== ARL5A ADP-ribosylation factor-like protein 5A, Homo sapiens [Q9Y689] ==

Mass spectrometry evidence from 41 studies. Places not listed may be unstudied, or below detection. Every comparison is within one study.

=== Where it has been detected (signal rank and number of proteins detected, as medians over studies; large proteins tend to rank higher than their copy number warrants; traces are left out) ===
* iPSC-derived dopaminergic neurons — rank 1100 of 8800 (1 study)
* A2780 cells — rank 2000 of 4900 (1 study)
* skin organoid epidermis — rank 2900 of 7100 (1 study)
* OVSAHO cells — rank 2500 of 5000 (1 study)
* NIH:OVCAR-3 cells — rank 2500 of 4900 (1 study)
* jejunal enterocytes — rank 2900 of 6200 (1 study)
* medulloblastoma — rank 3500 of 8200 (1 study)
* IGROV1 cells — rank 2800 of 5200 (1 study)
* medulloblastoma tumor — rank 3600 of 8300 (1 study)
* ES-2 cells — rank 2900 of 4800 (1 study)
* HEK293 cells — rank 3800 of 8500 (4 studies, 2500 to 5500)
* AML cells — rank 3500 of 6600 (1 study)
* JHOC-5 cells — rank 3100 of 5100 (1 study)
* SK-OV-3 cells — rank 3300 of 4900 (1 study)
* organotypic epidermis — rank 3900 of 6700 (1 study)
* white matter — rank 3900 of 6900 (1 study)
* K562 cells — rank 4100 of 6500 (4 studies, 3800 to 4800)
* HepG2 cells — rank 4800 of 8500 (3 studies, 2900 to 5500)
* dermal fibroblasts — rank 4000 of 5700 (1 study)
* jejunal mucosa — rank 4400 of 6400 (1 study)
* GP2d cells — rank 4500 of 6700 (1 study)
* microglia — rank 4800 of 7200 (1 study)
* induced pluripotent stem cells — rank 4800 of 7300 (1 study)
* MM.1S cells — rank 5200 of 8300 (1 study)
* H441 cells — rank 4900 of 7600 (1 study)
* HEK293T cells — rank 5300 of 8600 (2 studies, 4000 to 6700)
* lentoid bodies — rank 5400 of 8700 (1 study)
* iPSC-derived cardiomyocytes — rank 6400 of 11000 (1 study)
* prefrontal cortex — rank 5700 of 8500 (1 study)
* embryonic stem cells — rank 5900 of 9000 (1 study)
* colorectal tumor — rank 6300 of 10000 (1 study)
* Merkel cell carcinoma xenograft tumor (Homo sapiens with Mus musculus) — rank 6600 of 11000 (1 study)
* embryoid bodies — rank 6100 of 9000 (1 study)
* T-REx-293 cells — rank 6100 of 8900 (1 study)

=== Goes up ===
* proliferative early-passage human IMR90 lung fibroblasts | DMAG-17 (3 days) vs untreated | 1.5x (n=3)
* human IMR90 lung fibroblasts | replicative senescence vs proliferative cells | 1.7x (n=4)
* H9 human embryonic stem cells differentiating into induced neurons by NGN2 induction | day 2 vs day 0 of neuronal differentiation | 1.4x (n=2)
* H9 human embryonic stem cells differentiating into induced neurons by NGN2 induction | day 4 vs day 0 of neuronal differentiation | 1.5x (n=2)
* H9 human embryonic stem cells differentiating into induced neurons by NGN2 induction | day 6 vs day 0 of neuronal differentiation | 1.5x (n=2)
* H9 human embryonic stem cells differentiating into induced neurons by NGN2 induction | day 8 vs day 0 of neuronal differentiation | 1.6x (n=2); this study has 2 more such comparisons
* human KOLF2.1J iPSCs differentiated into neurons in culture | day 3 of neuronal differentiation vs undifferentiated iPSCs | 2.1x (n=5)
* human KOLF2.1J iPSCs differentiated into neurons in culture | day 7 of neuronal differentiation vs undifferentiated iPSCs | 2.5x (n=5)
* human KOLF2.1J iPSCs differentiated into neurons in culture | day 10 of neuronal differentiation vs undifferentiated iPSCs | 2.5x (n=5)
* human KOLF2.1J iPSCs differentiated into neurons in culture | day 14 of neuronal differentiation vs undifferentiated iPSCs | 3x (n=5); this study has 2 more such comparisons
* human ReNcell neural stem cells differentiated into neurons | day 8 vs day 0 of neuronal induction, 2D culture | 1.4x (n=2)
* human ReNcell neural stem cells differentiated into neurons | day 8 vs day 0 of neuronal induction, 3D culture | 1.8x (n=2)
* human ReNcell neural stem cells differentiated into neurons | day 18 vs day 0 of neuronal induction, 3D culture | 1.6x (n=2)

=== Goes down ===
* human Huh7 hepatoma cells | MERS-CoV infection (24 h) vs mock | 1.4x (n=3)
* tissue-engineered human veins | reconditioning with whole blood vs decellularized | 1.4x (n=15)

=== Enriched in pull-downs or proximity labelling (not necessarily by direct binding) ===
* NeutrAvidin pull-downs of biotinylated proteins from human HEK293T cells expressing mitochondria-targeted BioID2 fusions | active ARL5A (Q70L) bait vs BioID2 alone | 720x (n=3)
* NeutrAvidin pull-downs of biotinylated proteins from human HEK293T cells expressing mitochondria-targeted BioID2 fusions | inactive ARL5A (T30N) bait vs BioID2 alone | 800x (n=3)
* NeutrAvidin pull-downs of biotinylated proteins from human HEK293T cells expressing mitochondria-targeted BioID2 fusions | active ARL5B (Q70L) bait vs BioID2 alone | 2.5x (n=3)

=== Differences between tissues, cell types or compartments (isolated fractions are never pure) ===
* Homo sapiens | KURAMOCHI vs NIHOVCAR3 cells | 2.8x lower (n=6)